Drosophila melanogaster alpha-Man-Ia – Mannosyl-oligosaccharide alpha-1,2-mannosidase IA

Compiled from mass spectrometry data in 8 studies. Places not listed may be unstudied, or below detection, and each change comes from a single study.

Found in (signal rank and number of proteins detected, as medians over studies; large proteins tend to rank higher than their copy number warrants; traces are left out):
- male accessory gland: no. 400 of 1500 (1 study)
- S2R+ cells: no. 1300 of 4200 (1 study)
- head: no. 2600 of 5300 (3 studies, 2600 to 3300)
- larva: no. 3300 of 5100 (2 studies, 3200 to 3300)
- prepupa: no. 3800 of 6900 (1 study)

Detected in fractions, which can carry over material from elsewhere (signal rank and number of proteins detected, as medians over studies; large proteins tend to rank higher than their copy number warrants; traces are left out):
- S2 cells, lipid droplets: no. 850 of 4100 (1 study)